# Caenorhabditis elegans BTB domain-containing protein (shl-1)

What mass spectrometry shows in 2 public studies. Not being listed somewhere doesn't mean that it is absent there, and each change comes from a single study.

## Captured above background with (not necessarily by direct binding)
- SUTU-7::TurboID pull-down vs rab-3 promoter TurboID control pull-down, in streptavidin pull-downs from whole-worm lysates of Caenorhabditis elegans: 4.5x (n=3)
- SUTU-7::TurboID pull-down vs SEC-61.B TurboID control, in streptavidin pull-downs of biotinylated proteins from whole L4/young adult Caenorhabditis elegans MP3 strain: 22x (n=3)
- SUTU-7::TurboID pull-down in maco-1 mutant vs SEC-61.B TurboID control, in streptavidin pull-downs of biotinylated proteins from whole L4/young adult Caenorhabditis elegans MP3 strain: 30x (n=3)